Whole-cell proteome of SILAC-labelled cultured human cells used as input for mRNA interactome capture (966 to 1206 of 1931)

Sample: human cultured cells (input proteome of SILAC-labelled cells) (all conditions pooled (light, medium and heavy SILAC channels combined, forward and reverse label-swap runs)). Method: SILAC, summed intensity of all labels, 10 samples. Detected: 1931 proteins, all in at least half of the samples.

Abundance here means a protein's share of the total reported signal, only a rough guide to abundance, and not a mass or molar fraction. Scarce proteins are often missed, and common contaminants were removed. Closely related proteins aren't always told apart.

  FAF2 – FAS-associated factor 2; 93 ppm
  COPS2 – COP9 signalosome complex subunit 2; 92 ppm
  MRPL46 – Large ribosomal subunit protein mL46; 92 ppm
  HSPA4L – Heat shock 70 kDa protein 4L; 92 ppm
  TCERG1 – Transcription elongation regulator 1; 91 ppm
  PLIN3 – Perilipin-3; 91 ppm
  CPSF7 – Cleavage and polyadenylation specificity factor subunit 7; 91 ppm
  LRRC47 – Leucine-rich repeat-containing protein 47; 91 ppm
  CORO1C – Coronin-1C; 90 ppm, seen in 9 of 10
  DCTN1 – Dynactin subunit 1; 90 ppm
  RECQL – ATP-dependent DNA helicase Q1; 90 ppm
  HIBADH – 3-hydroxyisobutyrate dehydrogenase, mitochondrial; 89 ppm
  COPG1 – Coatomer subunit gamma-1; 89 ppm
  EIF4E – Eukaryotic translation initiation factor 4E; 89 ppm
  SAR1A – Small COPII coat GTPase SAR1A; 88 ppm
  MIX23 – Protein MIX23; 88 ppm
  HDGFL2 – Hepatoma-derived growth factor-related protein 2; 88 ppm
  TACO1 – Translational activator of cytochrome c oxidase 1; 88 ppm
  BLVRB – Flavin reductase (NADPH); 88 ppm
  NDUFA8 – NADH dehydrogenase [ubiquinone] 1 alpha subcomplex subunit 8; 87 ppm
  GNAI3/GNAI2 – Guanine nucleotide-binding protein G(i) subunit alpha-3; 87 ppm
  NSFL1C – NSFL1 cofactor p47; 87 ppm
  DIABLO – Diablo IAP-binding mitochondrial protein; 87 ppm
  SKP1 – S-phase kinase-associated protein 1; 87 ppm
  TECR – Very-long-chain enoyl-CoA reductase; 87 ppm
  PRPSAP2 – Phosphoribosyl pyrophosphate synthase-associated protein 2; 87 ppm
  UQCRB – Cytochrome b-c1 complex subunit 7; 87 ppm
  PSMD8 – 26S proteasome non-ATPase regulatory subunit 8; 87 ppm
  DDX19A/DDX19B – ATP-dependent RNA helicase DDX19A; 87 ppm
  DYNLRB1 – Dynein light chain roadblock-type 1; 86 ppm
  PPP5C – Serine/threonine-protein phosphatase 5; 86 ppm
  SF3B4 – Splicing factor 3B subunit 4; 86 ppm
  BLMH – Bleomycin hydrolase; 86 ppm
  RAD50 – DNA repair protein RAD50; 86 ppm
  PPP1CC – Serine/threonine-protein phosphatase PP1-gamma catalytic subunit; 86 ppm, seen in 9 of 10
  SUGT1 – Protein SGT1 homolog; 85 ppm, seen in 9 of 10
  ESYT1 – Extended synaptotagmin-1; 85 ppm
  BCCIP – BRCA2 and CDKN1A-interacting protein; 85 ppm
  CISD1 – CDGSH iron-sulfur domain-containing protein 1; 85 ppm
  ACTL6A – Actin-like protein 6A; 84 ppm
  SPCS2 – Signal peptidase complex subunit 2; 84 ppm, seen in 9 of 10
  CFL2 – Cofilin-2; 84 ppm
  PPP1CB – Serine/threonine-protein phosphatase PP1-beta catalytic subunit; 83 ppm
  AK4 – Adenylate kinase 4, mitochondrial; 83 ppm
  RTN4 – Reticulon-4; 83 ppm
  GNB2 – Guanine nucleotide-binding protein G(I)/G(S)/G(T) subunit beta-2; 83 ppm
  MRPL1 – Large ribosomal subunit protein uL1m; 83 ppm
  IDH3G – Isocitrate dehydrogenase [NAD] subunit gamma, mitochondrial; 82 ppm
  VTA1 – Vacuolar protein sorting-associated protein VTA1 homolog; 82 ppm
  CNN3 – Calponin-3; 82 ppm
  GSTK1 – Glutathione S-transferase kappa 1; 82 ppm
  VBP1 – Prefoldin subunit 3; 82 ppm
  PIN1 – Peptidyl-prolyl cis-trans isomerase NIMA-interacting 1; 82 ppm
  NDUFA5 – NADH dehydrogenase [ubiquinone] 1 alpha subcomplex subunit 5; 82 ppm
  NSDHL – Sterol-4-alpha-carboxylate 3-dehydrogenase, decarboxylating; 82 ppm
  HEATR1 – HEAT repeat-containing protein 1; 82 ppm
  MPI – Mannose-6-phosphate isomerase; 81 ppm
  SCAMP3 – Secretory carrier-associated membrane protein 3; 81 ppm
  COPZ1 – Coatomer subunit zeta-1; 80 ppm
  PSMD10 – 26S proteasome non-ATPase regulatory subunit 10; 80 ppm
  ACP1 – Low molecular weight phosphotyrosine protein phosphatase; 80 ppm
  CCDC124 – Coiled-coil domain-containing protein 124; 79 ppm
  GCN1 – Stalled ribosome sensor GCN1; 79 ppm
  CKAP5 – Cytoskeleton-associated protein 5; 79 ppm
  TUBB6 – Tubulin beta-6 chain; 79 ppm
  CDKN2A – Cyclin-dependent kinase inhibitor 2A; 79 ppm
  POLDIP3 – Polymerase delta-interacting protein 3; 79 ppm
  COX6C – Cytochrome c oxidase subunit 6C; 78 ppm, seen in 8 of 10
  MAZ – Myc-associated zinc finger protein; 78 ppm
  APMAP – Adipocyte plasma membrane-associated protein; 78 ppm
  MCCC2 – Methylcrotonoyl-CoA carboxylase beta chain, mitochondrial; 78 ppm
  NDUFA9 – NADH dehydrogenase [ubiquinone] 1 alpha subcomplex subunit 9, mitochondrial; 78 ppm
  PEF1 – Peflin; 78 ppm
  PTCD1 – Pentatricopeptide repeat-containing protein 1, mitochondrial; 78 ppm, seen in 9 of 10
  SLC25A1 – Tricarboxylate transport protein, mitochondrial; 78 ppm
  LSM3 – U6 snRNA-associated Sm-like protein LSm3; 77 ppm
  PPAT – Amidophosphoribosyltransferase; 77 ppm
  EMG1 – Ribosomal RNA small subunit methyltransferase NEP1; 77 ppm
  REEP5 – Receptor expression-enhancing protein 5; 77 ppm
  ATP6V1A – V-type proton ATPase catalytic subunit A; 77 ppm
  PCK2 – Phosphoenolpyruvate carboxykinase [GTP], mitochondrial; 76 ppm
  MYL3/MYL1 – Myosin light chain 3; 76 ppm, seen in 9 of 10
  TRMT112 – Multifunctional methyltransferase subunit TRM112-like protein; 76 ppm
  PGRMC2 – Membrane-associated progesterone receptor component 2; 76 ppm
  SF3B5 – Splicing factor 3B subunit 5; 76 ppm
  CRKL – Crk-like protein; 76 ppm
  DHX30 – ATP-dependent RNA helicase DHX30; 76 ppm
  EIF3J – Eukaryotic translation initiation factor 3 subunit J; 76 ppm
  HDHD5 – Haloacid dehalogenase-like hydrolase domain-containing 5; 75 ppm
  HMGN5 – High mobility group nucleosome-binding domain-containing protein 5; 75 ppm
  SON – Protein SON; 75 ppm
  NIFK – MKI67 FHA domain-interacting nucleolar phosphoprotein; 75 ppm
  EDF1 – Endothelial differentiation-related factor 1; 74 ppm
  JPT2 – Jupiter microtubule associated homolog 2; 74 ppm
  COX17 – Cytochrome c oxidase copper chaperone; 74 ppm
  HTATSF1 – 17S U2 SnRNP complex component HTATSF1; 74 ppm
  UGGT1 – UDP-glucose:glycoprotein glucosyltransferase 1; 73 ppm
  STUB1 – E3 ubiquitin-protein ligase CHIP; 73 ppm
  ERO1A – ERO1-like protein alpha; 73 ppm
  HSDL2 – Hydroxysteroid dehydrogenase-like protein 2; 73 ppm
  SEC63 – Translocation protein SEC63 homolog; 73 ppm
  PPIH – Peptidyl-prolyl cis-trans isomerase H; 73 ppm
  MRI1 – Methylthioribose-1-phosphate isomerase; 72 ppm
  ENAH – Protein enabled homolog; 72 ppm
  TIMM8A – Mitochondrial import inner membrane translocase subunit Tim8 A; 72 ppm
  TIMM50 – Mitochondrial import inner membrane translocase subunit TIM50; 72 ppm
  CLINT1 – Clathrin interactor 1; 72 ppm
  SPCS3 – Signal peptidase complex subunit 3; 72 ppm
  GLS – Glutaminase kidney isoform, mitochondrial; 71 ppm
  VAPB – Vesicle-associated membrane protein-associated protein B/C; 71 ppm
  CTH – Cystathionine gamma-lyase; 71 ppm
  NDUFV1 – NADH dehydrogenase [ubiquinone] flavoprotein 1, mitochondrial; 70 ppm, seen in 9 of 10
  SMARCC1 – SWI/SNF complex subunit SMARCC1; 70 ppm
  MAP2K1 – Dual specificity mitogen-activated protein kinase kinase 1; 70 ppm
  WDR77 – Methylosome protein WDR77; 70 ppm
  DNPH1 – 5-hydroxymethyl-dUMP N-hydrolase; 70 ppm
  SNW1 – SNW domain-containing protein 1; 70 ppm
  MRPS22 – Small ribosomal subunit protein mS22; 69 ppm
  POLR2H – DNA-directed RNA polymerases I, II, and III subunit RPABC3; 69 ppm
  ATP5ME – ATP synthase F(0) complex subunit e, mitochondrial; 69 ppm
  COPS3 – COP9 signalosome complex subunit 3; 69 ppm
  NIPSNAP1 – Protein NipSnap homolog 1; 69 ppm
  POLR2E – DNA-directed RNA polymerases I, II, and III subunit RPABC1; 69 ppm
  IPO9 – Importin-9; 69 ppm
  DYNC1I2 – Cytoplasmic dynein 1 intermediate chain 2; 69 ppm
  VAMP3 – Vesicle-associated membrane protein 3; 69 ppm
  S100A13 – Protein S100-A13; 69 ppm
  GCSH – Glycine cleavage system H protein, mitochondrial; 68 ppm
  PTMS – Parathymosin; 68 ppm
  SKIC8 – Superkiller complex protein 8; 68 ppm
  NDUFA10 – NADH dehydrogenase [ubiquinone] 1 alpha subcomplex subunit 10, mitochondrial; 68 ppm
  COMT – Catechol O-methyltransferase; 68 ppm
  SMAP – Small acidic protein; 68 ppm
  VAPA – Vesicle-associated membrane protein-associated protein A; 67 ppm
  MTA2 – Metastasis-associated protein MTA2; 67 ppm
  BMS1 – Ribosome biogenesis protein BMS1 homolog; 67 ppm
  MRPS27 – Small ribosomal subunit protein mS27; 67 ppm
  TIAL1 – Nucleolysin TIAR; 67 ppm
  NUP155 – Nuclear pore complex protein Nup155; 67 ppm
  NUP50 – Nuclear pore complex protein Nup50; 67 ppm
  PSAP – Prosaposin; 66 ppm
  DRG1 – Developmentally-regulated GTP-binding protein 1; 66 ppm
  TP53 – Cellular tumor antigen p53; 66 ppm
  LAMTOR5 – Ragulator complex protein LAMTOR5; 66 ppm
  NTPCR – Cancer-related nucleoside-triphosphatase; 66 ppm
  MAPK1 – Mitogen-activated protein kinase 1; 66 ppm
  GPS1 – COP9 signalosome complex subunit 1; 66 ppm
  RBM26 – RNA-binding protein 26; 66 ppm, seen in 9 of 10
  GSR – Glutathione reductase, mitochondrial; 66 ppm
  LSM6 – U6 snRNA-associated Sm-like protein LSm6; 65 ppm
  CHMP4B – Charged multivesicular body protein 4b; 64 ppm
  HIBCH – 3-hydroxyisobutyryl-CoA hydrolase, mitochondrial; 64 ppm
  DENR – Density-regulated protein; 64 ppm
  UCHL5 – Ubiquitin carboxyl-terminal hydrolase isozyme L5; 64 ppm
  SAMM50 – Sorting and assembly machinery component 50 homolog; 63 ppm
  SUMO1/SUMO1P1 – Small ubiquitin-related modifier 1; 63 ppm
  WDR43 – WD repeat-containing protein 43; 63 ppm
  MSH2 – DNA mismatch repair protein Msh2; 62 ppm
  RPRD1A – Regulation of nuclear pre-mRNA domain-containing protein 1A; 62 ppm
  KPNA3 – Importin subunit alpha-4; 62 ppm
  SYAP1 – Synapse-associated protein 1; 62 ppm
  ATP6V1B2/ATP6V1B1 – V-type proton ATPase subunit B, brain isoform; 62 ppm
  NDUFB9 – NADH dehydrogenase [ubiquinone] 1 beta subcomplex subunit 9; 62 ppm
  PTRH2 – Peptidyl-tRNA hydrolase 2, mitochondrial; 62 ppm
  LARP1 – La-related protein 1; 62 ppm
  NOMO1/NOMO3/NOMO2 – BOS complex subunit NOMO1; 62 ppm
  TOR1AIP1 – Torsin-1A-interacting protein 1; 62 ppm
  ABRACL – Costars family protein ABRACL; 61 ppm
  CISD2 – CDGSH iron-sulfur domain-containing protein 2; 61 ppm, seen in 9 of 10
  HDDC2 – 5'-deoxynucleotidase HDDC2; 61 ppm
  ARL3 – ADP-ribosylation factor-like protein 3; 61 ppm
  CBX1 – Chromobox protein homolog 1; 60 ppm
  HM13 – Signal peptide peptidase; 60 ppm
  SH3BGRL – Adapter SH3BGRL; 60 ppm
  ARF4 – ADP-ribosylation factor 4; 60 ppm
  STX12 – Syntaxin-12; 60 ppm
  ZRANB2 – Zinc finger Ran-binding domain-containing protein 2; 60 ppm
  PAFAH1B1 – Platelet-activating factor acetylhydrolase IB subunit beta; 59 ppm
  RAVER1 – Ribonucleoprotein PTB-binding 1; 59 ppm
  EXOSC4 – Exosome complex component RRP41; 59 ppm
  NDUFA13 – NADH dehydrogenase [ubiquinone] 1 alpha subcomplex subunit 13; 59 ppm
  TSFM – Elongation factor Ts, mitochondrial; 59 ppm
  COPE – Coatomer subunit epsilon; 59 ppm
  PRPF6 – Pre-mRNA-processing factor 6; 59 ppm
  ABCF2 – ATP-binding cassette sub-family F member 2; 59 ppm
  IDI1 – Isopentenyl-diphosphate Delta-isomerase 1; 58 ppm
  RPF2 – Ribosome production factor 2 homolog; 58 ppm, seen in 9 of 10
  M0QYT0 – RRM domain-containing protein; 58 ppm, seen in 9 of 10
  COTL1 – Coactosin-like protein; 58 ppm
  RFC4 – Replication factor C subunit 4; 58 ppm
  PTCD3 – Small ribosomal subunit protein mS39; 58 ppm
  SEC23A – Protein transport protein Sec23A; 58 ppm, seen in 8 of 10
  ME2 – NAD-dependent malic enzyme, mitochondrial; 57 ppm
  POR – NADPH--cytochrome P450 reductase; 57 ppm
  CCAR1 – Cell division cycle and apoptosis regulator protein 1; 57 ppm, seen in 9 of 10
  BAZ1B – Tyrosine-protein kinase BAZ1B; 57 ppm
  HMGA1 – High mobility group protein HMG-I/HMG-Y; 57 ppm
  RAB8A – Ras-related protein Rab-8A; 57 ppm
  ENSA – Alpha-endosulfine; 57 ppm
  METAP1 – Methionine aminopeptidase 1; 57 ppm
  EIF4A2 – Eukaryotic initiation factor 4A-II; 57 ppm
  ALDOC – Fructose-bisphosphate aldolase C; 56 ppm, seen in 9 of 10
  CHERP – Calcium homeostasis endoplasmic reticulum protein; 56 ppm
  LSM5 – U6 snRNA-associated Sm-like protein LSm5; 56 ppm, seen in 7 of 10
  ADD1 – Alpha-adducin; 56 ppm
  TXN2 – Thioredoxin, mitochondrial; 55 ppm
  COPS5 – COP9 signalosome complex subunit 5; 55 ppm
  PMPCB – Mitochondrial-processing peptidase subunit beta; 55 ppm
  TXNDC12 – Thioredoxin domain-containing protein 12; 55 ppm
  NDUFB10 – NADH dehydrogenase [ubiquinone] 1 beta subcomplex subunit 10; 55 ppm, seen in 8 of 10
  GFM1 – Elongation factor G, mitochondrial; 55 ppm
  NOP16 – Nucleolar protein 16; 55 ppm
  WBP11 – WW domain-binding protein 11; 55 ppm
  CTNNA1 – Catenin alpha-1; 55 ppm
  HUWE1 – E3 ubiquitin-protein ligase HUWE1; 54 ppm
  CAPNS1 – Calpain small subunit 1; 54 ppm
  NIP7 – 60S ribosome subunit biogenesis protein NIP7 homolog; 54 ppm
  EDC4 – Enhancer of mRNA-decapping protein 4; 54 ppm
  NUP62 – Nuclear pore glycoprotein p62; 54 ppm
  IRS4 – Insulin receptor substrate 4; 54 ppm
  NGDN – Neuroguidin; 53 ppm
  ACOT1/ACOT2 – Acyl-coenzyme A thioesterase 1; 53 ppm
  EIF4EBP1 – Eukaryotic translation initiation factor 4E-binding protein 1; 53 ppm
  RFC2 – Replication factor C subunit 2; 53 ppm
  RDH11 – Retinol dehydrogenase 11; 53 ppm
  PAFAH1B3 – Platelet-activating factor acetylhydrolase IB subunit alpha1; 53 ppm
  EMSY – BRCA2-interacting transcriptional repressor EMSY; 52 ppm
  WDR36 – WD repeat-containing protein 36; 52 ppm
  EXOSC2 – Exosome complex component RRP4; 52 ppm
  ABCD3 – ATP-binding cassette sub-family D member 3; 52 ppm
  NDUFS8 – NADH dehydrogenase [ubiquinone] iron-sulfur protein 8, mitochondrial; 52 ppm
  CTSD – Cathepsin D; 52 ppm
  GLA – Alpha-galactosidase A; 51 ppm
  KPNA4 – Importin subunit alpha-3; 51 ppm
  FAM98B – Protein FAM98B; 51 ppm
  SAMHD1 – Deoxynucleoside triphosphate triphosphohydrolase SAMHD1; 51 ppm, seen in 9 of 10
  NOP10 – H/ACA ribonucleoprotein complex subunit 3; 51 ppm
  COPS6 – COP9 signalosome complex subunit 6; 51 ppm
  EPB41 – Protein 4.1; 51 ppm
  RPL7L1 – Ribosomal protein uL30-like; 51 ppm
  AP1B1 – AP-1 complex subunit beta-1; 51 ppm